## Caenorhabditis elegans ABC1 atypical kinase-like domain-containing protein (CELE_D2023.6)

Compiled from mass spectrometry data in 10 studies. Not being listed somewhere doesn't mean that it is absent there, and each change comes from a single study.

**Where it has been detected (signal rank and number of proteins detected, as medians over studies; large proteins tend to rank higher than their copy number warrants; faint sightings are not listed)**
young adult — #2400 of 5200 (2 studies, 1800 to 2900)
whole organism — #2500 of 4200 (2 studies, 1900 to 3200)
whole animal — #3400 of 5500 (2 studies, 2600 to 4200)
whole body — #3500 of 5200 (2 studies, 3400 to 3500)

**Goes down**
day 6 vs day 0, wild type [insoluble protein aggregates from Caenorhabditis elegans]: 2-fold (n=3)
day 5 vs day 1 of adulthood, wild type [whole adult C. elegans worms]: 2.6-fold (n=4)